**Etf1 (Eukaryotic peptide chain release factor subunit 1), Rattus norvegicus [Q5U2Q7]**

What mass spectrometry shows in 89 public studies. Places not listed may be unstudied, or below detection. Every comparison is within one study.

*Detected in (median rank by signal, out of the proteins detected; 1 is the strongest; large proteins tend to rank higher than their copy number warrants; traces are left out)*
- heart primordium; #320 of 7200 (1 study)
- primitive heart tube; #440 of 7100 (1 study)
- PC12 cells; #450 of 3600 (3 studies, 300 to 580)
- spermatids; #520 of 4200 (1 study)
- INS-1 832/13 cells; #470 of 3200 (1 study)
- INS-1E cells; #680 of 6300 (2 studies, 640 to 730)
- NR8383 cells; #540 of 3700 (2 studies, 420 to 660)
- astrocytes; #560 of 3700 (1 study)
- spermatocytes; #620 of 4300 (1 study)
- oligodendrocyte precursor cells; #570 of 3400 (1 study)
- cardiac fibroblasts; #520 of 2800 (1 study)
- submandibular gland; #690 of 4700 (1 study)
- cultured neuronal cells; #840 of 6300 (1 study)
- cardiomyocytes; #700 of 3500 (4 studies, 540 to 1500)
- thymus; #740 of 3800 (1 study)
- neurointermediate lobe of pituitary; #1000 of 7400 (2 studies, 940 to 1100)
- Sertoli cells; #800 of 4400 (1 study)
- NR8383 macrophages; #450 of 1300 (1 study)
- trigeminal ganglion; #870 of 4800 (1 study)
- frontal cortex; #960 of 5800 (2 studies, 920 to 1000)
- RCS cells; #730 of 3400 (1 study)
- bone marrow mesenchymal stromal cells; #1100 of 7300 (1 study)
- cerebellar white matter; #910 of 4900 (1 study)
- skin; #370 of 780 (1 study)
- prostate; #830 of 3900 (1 study)
- lateral septum; #850 of 3800 (1 study)
- cerebellum molecular layer; #1000 of 5100 (1 study)
- testis; #810 of 3000 (4 studies, 500 to 1100)
- INS-1 cells; #1100 of 5000 (1 study)
- right atrium; #1100 of 5700 (1 study)
- left atrium; #1100 of 5600 (1 study)
- spleen; #810 of 2600 (1 study)
- liver; #970 of 3300 (12 studies, middle half 820 to 1100)
- left ventricle; #1300 of 5400 (1 study)
- right ventricle; #1300 of 5300 (1 study)
- C6 cells; #680 of 1300 (1 study)
- kidney; #1300 of 4000 (6 studies, 1100 to 2400)
- lung; #1500 of 5100 (3 studies, 900 to 1600)
- cardiomyocyte-neuron co-culture; #1000 of 2500 (1 study)
- heart ventricle; #970 of 2100 (1 study)
- heart left ventricle; #1200 of 3300 (4 studies, 920 to 1700)
- heart; #1400 of 4200 (9 studies, middle half 1200 to 1400)
- ovary; #1100 of 2400 (1 study)
- biotube graft; #920 of 1600 (1 study)
- cortical neurons; #1400 of 3300 (2 studies, 840 to 2000)
- colon; #1000 of 1800 (1 study)
- primary hepatocytes; #1200 of 2200 (1 study)
- skeletal muscle; #1300 of 2600 (2 studies, 980 to 1600)
- brain; #1500 of 3200 (7 studies, 1200 to 3500)
- medial amygdala; #1800 of 4500 (1 study)
- hippocampus; #1900 of 4600 (8 studies, middle half 1700 to 2200)
- kidney tubules; #2200 of 5900 (1 study)
- spinal cord; #2200 of 5500 (4 studies, 1500 to 2700)
- atrial cardiomyocytes; #2000 of 4400 (1 study)
- nucleus accumbens; #2400 of 5900 (2 studies, 2200 to 2600)
- medial prefrontal cortex; #2100 of 4500 (1 study)
- glomerulus; #2700 of 6200 (1 study)
- neocortex; #2000 of 3300 (1 study)
- cerebral cortex; #2500 of 3900 (1 study)

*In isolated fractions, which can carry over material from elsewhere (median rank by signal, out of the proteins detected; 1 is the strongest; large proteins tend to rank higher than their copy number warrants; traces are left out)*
- INS-1E cells, cytoplasm; #230 of 6800 (1 study)
- PC12 cells, culture medium; #310 of 1900 (1 study)
- INS-1E cells, membranes; #1100 of 9300 (1 study)
- frontal cortex, synaptosomes; #1000 of 6700 (1 study)
- cultured neuronal cells, culture medium; #760 of 2900 (1 study)
- L6 myoblasts, membranes; #1700 of 6200 (1 study)
- INS-1E cells, nucleus; #2300 of 9300 (1 study)

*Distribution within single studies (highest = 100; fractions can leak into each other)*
- testis 100, liver 45, spleen 42, lung 37, down to heart 25
- fractions of INS-1E cells: cytoplasm 100, whole 23, membranes 14, nucleus 6

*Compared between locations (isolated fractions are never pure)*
- defect callus with scaffold vs contralateral bone, diabetic rats, 21 days, in femoral bone tissue of rats: 1.3× lower (n=4)
- cytoplasm vs total lysate, in Rattus norvegicus INS-1E cells: 3.3× higher (n=3)
- membrane fraction vs total lysate, in Rattus norvegicus INS-1E cells: 1.9× lower (n=3)
- nucleus vs total lysate, in Rattus norvegicus INS-1E cells: 4.2× lower (n=3)
- testis vs kidney, in Rattus norvegicus: 1.6× higher (n=4)
- testis vs liver, in Rattus norvegicus: 1.5× higher (n=3)